**Staphylococcus aureus Large ribosomal subunit protein bL17 (rplQ)**

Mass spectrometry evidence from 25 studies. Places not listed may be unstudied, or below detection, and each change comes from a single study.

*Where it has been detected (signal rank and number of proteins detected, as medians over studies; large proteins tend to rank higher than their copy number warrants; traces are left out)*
- cultured cells: rank 110 of 1300 (20 studies, middle half 34 to 200)

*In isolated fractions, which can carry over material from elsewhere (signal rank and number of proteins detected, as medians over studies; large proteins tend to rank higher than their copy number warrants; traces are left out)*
- cultured cells, cell surface: rank 91 of 560 (3 studies, 32 to 160)
- cultured cells, culture medium: rank 110 of 550 (4 studies, 36 to 140)

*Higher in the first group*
- monensin-resistant mutant 2 vs susceptible parent strain [Staphylococcus aureus USA300 JE2 strains grown in Mueller-Hinton broth]: 1.3× (n=2)
- monensin-resistant mutant 4 vs susceptible parent strain [Staphylococcus aureus USA300 JE2 strains grown in Mueller-Hinton broth]: 1.4× (n=2)
- 500 µM 2,2-dipyridyl (6 h) vs untreated [Staphylococcus aureus USA300 LAC wild-type cells grown in TSB]: 1.6× (n=3)
- 6 h vs 3 h of growth [cells of Staphylococcus aureus USA300 LAC grown in TSB]: 2.2× (n=4)

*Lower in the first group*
- cefazolin (16 µg/mL) vs untreated [Staphylococcus aureus USA300 JE2 cultures in BHI broth]: 2.2× (n=3)
- growth on bovine serum vs growth on BHI [Staphylococcus aureus JE2 (MRSA) cultures grown on agar]: 3.8× (n=5)
- growth in milk vs growth on BHI [Staphylococcus aureus JE2 (MRSA) cultures grown on agar]: 6.5× (n=5)
- growth in milk vs growth on bovine serum [Staphylococcus aureus JE2 (MRSA) cultures grown on agar]: 1.6× (n=5)